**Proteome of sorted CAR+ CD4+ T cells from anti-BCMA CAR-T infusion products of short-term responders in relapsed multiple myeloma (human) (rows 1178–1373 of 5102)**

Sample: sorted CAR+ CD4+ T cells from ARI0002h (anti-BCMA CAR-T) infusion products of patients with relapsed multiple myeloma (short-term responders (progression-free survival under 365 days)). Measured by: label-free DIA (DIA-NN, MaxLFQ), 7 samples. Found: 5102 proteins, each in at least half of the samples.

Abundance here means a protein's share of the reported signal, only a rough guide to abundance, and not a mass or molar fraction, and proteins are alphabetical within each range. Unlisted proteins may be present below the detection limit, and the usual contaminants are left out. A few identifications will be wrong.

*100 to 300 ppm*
{"gene name": "AIMP2", "name": "Aminoacyl tRNA synthase complex-interacting multifunctional protein 2"}
{"gene name": "ARCN1", "name": "Coatomer subunit delta"}
{"gene name": "ARHGAP1", "name": "Rho GTPase-activating protein 1"}
{"gene name": "BIN2", "name": "Bridging integrator 2"}
{"gene name": "CAPN2", "name": "Calpain-2 catalytic subunit"}
{"gene name": "CDK2", "name": "Cyclin-dependent kinase 2"}
{"gene name": "CHMP1A", "name": "Charged multivesicular body protein 1a"}
{"gene name": "CPPED1", "name": "Serine/threonine-protein phosphatase CPPED1"}
{"gene name": "CYRIB", "name": "CYFIP-related Rac1 interactor B"}
{"gene name": "CYTH1", "name": "Cytohesin-1"}
{"gene name": "DNAJC8", "name": "DnaJ homolog subfamily C member 8"}
{"gene name": "DNM2", "name": "Dynamin-2"}
{"gene name": "DPAGT1", "name": "UDP-N-acetylglucosamine--dolichyl-phosphate N-acetylglucosaminephosphotransferase"}
{"gene name": "EIF3F", "name": "Eukaryotic translation initiation factor 3 subunit F"}
{"gene name": "EIF6", "name": "Eukaryotic translation initiation factor 6"}
{"gene name": "EMC4", "name": "ER membrane protein complex subunit 4"}
{"gene name": "EVL", "name": "Ena/VASP-like protein"}
{"gene name": "FAM98B", "name": "Protein FAM98B"}
{"gene name": "FUNDC2", "name": "FUN14 domain-containing protein 2"}
{"gene name": "G3BP2", "name": "Ras GTPase-activating protein-binding protein 2"}
{"gene name": "GFPT1", "name": "Glutamine--fructose-6-phosphate aminotransferase [isomerizing] 1"}
{"gene name": "GLRX", "name": "Glutaredoxin-1"}
{"gene name": "HIBCH", "name": "3-hydroxyisobutyryl-CoA hydrolase, mitochondrial"}
{"gene name": "HMGA1", "name": "High mobility group protein HMG-I/HMG-Y"}
{"gene name": "IDI1", "name": "Isopentenyl-diphosphate Delta-isomerase 1"}
{"gene name": "IL2RG", "name": "Cytokine receptor common subunit gamma"}
{"gene name": "IQGAP2", "name": "Ras GTPase-activating-like protein IQGAP2"}
{"gene name": "IRF3", "name": "Interferon regulatory factor 3"}
{"gene name": "LARS1", "name": "Leucine--tRNA ligase, cytoplasmic"}
{"gene name": "LMF2", "name": "Lipase maturation factor 2"}
{"gene name": "LNPEP", "name": "Leucyl-cystinyl aminopeptidase"}
{"gene name": "LRRC59", "name": "Leucine-rich repeat-containing protein 59"}
{"gene name": "LTB", "name": "Lymphotoxin-beta"}
{"gene name": "MAPK3", "name": "Mitogen-activated protein kinase 3"}
{"gene name": "MBOAT7", "name": "Membrane-bound acylglycerophosphatidylinositol O-acyltransferase MBOAT7"}
{"gene name": "MOGS", "name": "Mannosyl-oligosaccharide glucosidase"}
{"gene name": "MRPL38", "name": "Large ribosomal subunit protein mL38"}
{"gene name": "MSH2", "name": "DNA mismatch repair protein Msh2"}
{"gene name": "NCBP1", "name": "Nuclear cap-binding protein subunit 1"}
{"gene name": "NDUFA12", "name": "NADH dehydrogenase [ubiquinone] 1 alpha subcomplex subunit 12"}
{"gene name": "NDUFV1", "name": "NADH dehydrogenase [ubiquinone] flavoprotein 1, mitochondrial"}
{"gene name": "NUP107", "name": "Nuclear pore complex protein Nup107"}
{"gene name": "OXSR1", "name": "Serine/threonine-protein kinase OSR1"}
{"gene name": "PFAS", "name": "Phosphoribosylformylglycinamidine synthase"}
{"gene name": "PITPNB", "name": "Phosphatidylinositol transfer protein beta isoform"}
{"gene name": "PMVK", "name": "Phosphomevalonate kinase"}
{"gene name": "POLR2B", "name": "DNA-directed RNA polymerase II subunit RPB2"}
{"gene name": "PRPF40A", "name": "Pre-mRNA-processing factor 40 homolog A"}
{"gene name": "PSMB9", "name": "Proteasome subunit beta type-9"}
{"gene name": "PTCD3", "name": "Small ribosomal subunit protein mS39"}
{"gene name": "PTPN6", "name": "Tyrosine-protein phosphatase non-receptor type 6"}
{"gene name": "RBBP7", "name": "Histone-binding protein RBBP7"}
{"gene name": "RFC5", "name": "Replication factor C subunit 5"}
{"gene name": "RO60", "name": "RNA-binding protein RO60"}
{"gene name": "SEC23B", "name": "Protein transport protein Sec23B"}
{"gene name": "SFXN4", "name": "Sideroflexin-4"}
{"gene name": "SH2D1A", "name": "SH2 domain-containing protein 1A"}
{"gene name": "SLC16A3", "name": "Monocarboxylate transporter 4"}
{"gene name": "SLC25A22", "name": "Mitochondrial glutamate carrier 1"}
{"gene name": "SLK", "name": "STE20-like serine/threonine-protein kinase"}
{"gene name": "SOD1", "name": "Superoxide dismutase [Cu-Zn]"}
{"gene name": "TFIP11", "name": "Tuftelin-interacting protein 11"}
{"gene name": "TMSB10", "name": "Thymosin beta-10"}
{"gene name": "UFC1", "name": "Ubiquitin-fold modifier-conjugating enzyme 1"}
{"gene name": "UHRF1", "name": "E3 ubiquitin-protein ligase UHRF1"}
{"gene name": "USO1", "name": "General vesicular transport factor p115"}
{"gene name": "VAPB", "name": "Vesicle-associated membrane protein-associated protein B/C"}

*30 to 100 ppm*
{"symbol": "ACOT7", "protein name": "Cytosolic acyl coenzyme A thioester hydrolase"}
{"symbol": "ADAM10", "protein name": "Disintegrin and metalloproteinase domain-containing protein 10"}
{"symbol": "APOL3", "protein name": "Apolipoprotein L3"}
{"symbol": "ARF6", "protein name": "ADP-ribosylation factor 6"}
{"symbol": "ASMTL", "protein name": "Probable bifunctional dTTP/UTP pyrophosphatase/methyltransferase protein"}
{"symbol": "ASNS", "protein name": "Asparagine synthetase [glutamine-hydrolyzing]"}
{"symbol": "ATP1B3", "protein name": "Sodium/potassium-transporting ATPase subunit beta-3"}
{"symbol": "ATP5MF", "protein name": "ATP synthase F(0) complex subunit f, mitochondrial"}
{"symbol": "BOLA2", "protein name": "BolA-like protein 2"}
{"symbol": "CAMK2D", "protein name": "Calcium/calmodulin-dependent protein kinase type II subunit delta"}
{"symbol": "CARM1", "protein name": "Histone-arginine methyltransferase CARM1"}
{"symbol": "CARS1", "protein name": "Cysteine--tRNA ligase, cytoplasmic"}
{"symbol": "CD48", "protein name": "CD48 antigen"}
{"symbol": "CHD4", "protein name": "Chromodomain-helicase-DNA-binding protein 4"}
{"symbol": "CHMP2A", "protein name": "Charged multivesicular body protein 2a"}
{"symbol": "CMPK1", "protein name": "UMP-CMP kinase"}
{"symbol": "COPE", "protein name": "Coatomer subunit epsilon"}
{"symbol": "COX7C", "protein name": "Cytochrome c oxidase subunit 7C, mitochondrial"}
{"symbol": "CTSB", "protein name": "Cathepsin B"}
{"symbol": "CTSH", "protein name": "Pro-cathepsin H"}
{"symbol": "CTSS", "protein name": "Cathepsin S"}
{"symbol": "CUL4B", "protein name": "Cullin-4B"}
{"symbol": "CYFIP2", "protein name": "Cytoplasmic FMR1-interacting protein 2"}
{"symbol": "DCTN2", "protein name": "Dynactin subunit 2"}
{"symbol": "DGKA", "protein name": "Diacylglycerol kinase alpha"}
{"symbol": "DHTKD1", "protein name": "2-oxoadipate dehydrogenase complex component E1"}
{"symbol": "DKC1", "protein name": "H/ACA ribonucleoprotein complex subunit DKC1"}
{"symbol": "DNAJC11", "protein name": "DnaJ homolog subfamily C member 11"}
{"symbol": "DNAJC9", "protein name": "DnaJ homolog subfamily C member 9"}
{"symbol": "DOCK8", "protein name": "Dedicator of cytokinesis protein 8"}
{"symbol": "DYNLRB2/DYNLRB1", "protein name": "Dynein light chain roadblock-type 2"}
{"symbol": "EIF3I", "protein name": "Eukaryotic translation initiation factor 3 subunit I"}
{"symbol": "EIF5", "protein name": "Eukaryotic translation initiation factor 5"}
{"symbol": "EMC1", "protein name": "ER membrane protein complex subunit 1"}
{"symbol": "ESYT2", "protein name": "Extended synaptotagmin-2"}
{"symbol": "ETS1", "protein name": "Protein C-ets-1"}
{"symbol": "FAF2", "protein name": "FAS-associated factor 2"}
{"symbol": "FAM162A", "protein name": "Protein FAM162A"}
{"symbol": "FXR1", "protein name": "RNA-binding protein FXR1"}
{"symbol": "GFM1", "protein name": "Elongation factor G, mitochondrial"}
{"symbol": "GIT2", "protein name": "ARF GTPase-activating protein GIT2"}
{"symbol": "GLO1", "protein name": "Lactoylglutathione lyase"}
{"symbol": "GMPPB", "protein name": "Mannose-1-phosphate guanylyltransferase catalytic subunit beta"}
{"symbol": "GNA13", "protein name": "Guanine nucleotide-binding protein subunit alpha-13"}
{"symbol": "HDHD5", "protein name": "Haloacid dehalogenase-like hydrolase domain-containing 5"}
{"symbol": "HIBADH", "protein name": "3-hydroxyisobutyrate dehydrogenase, mitochondrial"}
{"symbol": "HLA-E", "protein name": "HLA class I histocompatibility antigen, alpha chain E"}
{"symbol": "HMGN1", "protein name": "Non-histone chromosomal protein HMG-14"}
{"symbol": "HTATSF1", "protein name": "17S U2 SnRNP complex component HTATSF1"}
{"symbol": "IAH1", "protein name": "Isoamyl acetate-hydrolyzing esterase 1 homolog"}
{"symbol": "ISG15", "protein name": "Ubiquitin-like protein ISG15"}
{"symbol": "JAGN1", "protein name": "Protein jagunal homolog 1"}
{"symbol": "KDSR", "protein name": "3-ketodihydrosphingosine reductase"}
{"symbol": "KIF5B", "protein name": "Kinesin-1 heavy chain"}
{"symbol": "LEMD2", "protein name": "LEM domain-containing protein 2"}
{"symbol": "LIMD2", "protein name": "LIM domain-containing protein 2"}
{"symbol": "LSG1", "protein name": "Large subunit GTPase 1 homolog"}
{"symbol": "MAIP1", "protein name": "m-AAA protease-interacting protein 1, mitochondrial"}
{"symbol": "MCMBP", "protein name": "Mini-chromosome maintenance complex-binding protein"}
{"symbol": "MKI67", "protein name": "Proliferation marker protein Ki-67"}
{"symbol": "MMAB", "protein name": "Corrinoid adenosyltransferase MMAB"}
{"symbol": "MPV17", "protein name": "Mitochondrial inner membrane protein Mpv17"}
{"symbol": "MRPL47", "protein name": "Large ribosomal subunit protein uL29m"}
{"symbol": "MRPL9", "protein name": "Large ribosomal subunit protein bL9m"}
{"symbol": "MRTO4", "protein name": "mRNA turnover protein 4 homolog"}
{"symbol": "MTREX", "protein name": "Exosome RNA helicase MTR4"}
{"symbol": "NAA15", "protein name": "N-alpha-acetyltransferase 15, NatA auxiliary subunit"}
{"symbol": "NAE1", "protein name": "NEDD8-activating enzyme E1 regulatory subunit"}
{"symbol": "NASP", "protein name": "Nuclear autoantigenic sperm protein"}
{"symbol": "NCAPG", "protein name": "Condensin complex subunit 3"}
{"symbol": "NCOA5", "protein name": "Nuclear receptor coactivator 5"}
{"symbol": "NDRG1", "protein name": "Protein NDRG1"}
{"symbol": "NDUFA2", "protein name": "NADH dehydrogenase [ubiquinone] 1 alpha subcomplex subunit 2"}
{"symbol": "NDUFB6", "protein name": "NADH dehydrogenase [ubiquinone] 1 beta subcomplex subunit 6"}
{"symbol": "NDUFB8", "protein name": "NADH dehydrogenase [ubiquinone] 1 beta subcomplex subunit 8, mitochondrial"}
{"symbol": "NFKB2", "protein name": "Nuclear factor NF-kappa-B p100 subunit"}
{"symbol": "NPEPPS", "protein name": "Puromycin-sensitive aminopeptidase"}
{"symbol": "NRM", "protein name": "Nurim"}
{"symbol": "NUP160", "protein name": "Nuclear pore complex protein Nup160"}
{"symbol": "NUP50", "protein name": "Nuclear pore complex protein Nup50"}
{"symbol": "NUP54", "protein name": "Nucleoporin p54"}
{"symbol": "ORMDL2", "protein name": "ORM1-like protein 2"}
{"symbol": "PABPC4", "protein name": "Polyadenylate-binding protein 4"}
{"symbol": "PAFAH1B1", "protein name": "Platelet-activating factor acetylhydrolase IB subunit beta"}
{"symbol": "PARVG", "protein name": "Gamma-parvin"}
{"symbol": "PDCD4", "protein name": "Programmed cell death protein 4"}
{"symbol": "PFDN2", "protein name": "Prefoldin subunit 2"}
{"symbol": "PGLS", "protein name": "6-phosphogluconolactonase"}
{"symbol": "PGM1", "protein name": "Phosphoglucomutase-1"}
{"symbol": "PGP", "protein name": "Glycerol-3-phosphate phosphatase"}
{"symbol": "PMPCA", "protein name": "Mitochondrial-processing peptidase subunit alpha"}
{"symbol": "PPIH", "protein name": "Peptidyl-prolyl cis-trans isomerase H"}
{"symbol": "PSMC3", "protein name": "26S proteasome regulatory subunit 6A"}
{"symbol": "PTPA", "protein name": "Serine/threonine-protein phosphatase 2A activator"}
{"symbol": "PUM2", "protein name": "Pumilio homolog 2"}
{"symbol": "RAB5A", "protein name": "Ras-related protein Rab-5A"}
{"symbol": "RAD23B", "protein name": "UV excision repair protein RAD23 homolog B"}
{"symbol": "RBM8A", "protein name": "RNA-binding protein 8A"}
{"symbol": "RCC1", "protein name": "Regulator of chromosome condensation"}
{"symbol": "RMDN1", "protein name": "Regulator of microtubule dynamics protein 1"}
{"symbol": "RPL24", "protein name": "Large ribosomal subunit protein eL24"}
{"symbol": "RPP38", "protein name": "Ribonuclease P protein subunit p38"}
{"symbol": "RRAS2", "protein name": "Ras-related protein R-Ras2"}
{"symbol": "RTCA", "protein name": "RNA 3'-terminal phosphate cyclase"}
{"symbol": "RTRAF", "protein name": "RNA transcription, translation and transport factor protein"}
{"symbol": "SEC24C", "protein name": "Protein transport protein Sec24C"}
{"symbol": "SEH1L", "protein name": "Nucleoporin SEH1"}
{"symbol": "SEPTIN1", "protein name": "Septin-1"}
{"symbol": "SLC16A1", "protein name": "Monocarboxylate transporter 1"}
{"symbol": "SLC35B2", "protein name": "Adenosine 3'-phospho 5'-phosphosulfate transporter 1"}
{"symbol": "SMC1A", "protein name": "Structural maintenance of chromosomes protein 1A"}
{"symbol": "SNRPD1", "protein name": "Small nuclear ribonucleoprotein Sm D1"}
{"symbol": "SON", "protein name": "Protein SON"}
{"symbol": "SRM", "protein name": "Spermidine synthase"}
{"symbol": "SRSF9", "protein name": "Serine/arginine-rich splicing factor 9"}
{"symbol": "STK39", "protein name": "STE20/SPS1-related proline-alanine-rich protein kinase"}
{"symbol": "SYNE3", "protein name": "Nesprin-3"}
{"symbol": "TBRG4", "protein name": "FAST kinase domain-containing protein 4"}
{"symbol": "TIMM17B", "protein name": "Mitochondrial import inner membrane translocase subunit Tim17-B"}
{"symbol": "TMEM245", "protein name": "Transmembrane protein 245"}
{"symbol": "TMEM33", "protein name": "Transmembrane protein 33"}
{"symbol": "TRAF1", "protein name": "TNF receptor-associated factor 1"}
{"symbol": "TSTD1", "protein name": "Thiosulfate:glutathione sulfurtransferase"}
{"symbol": "TUBG1", "protein name": "Tubulin gamma-1 chain"}
{"symbol": "USP30", "protein name": "Ubiquitin carboxyl-terminal hydrolase 30"}
{"symbol": "VASP", "protein name": "Vasodilator-stimulated phosphoprotein"}
{"symbol": "WDR12", "protein name": "Ribosome biogenesis protein WDR12"}
{"symbol": "WDR82", "protein name": "WD repeat-containing protein 82"}
{"symbol": "XRN2", "protein name": "5'-3' exoribonuclease 2"}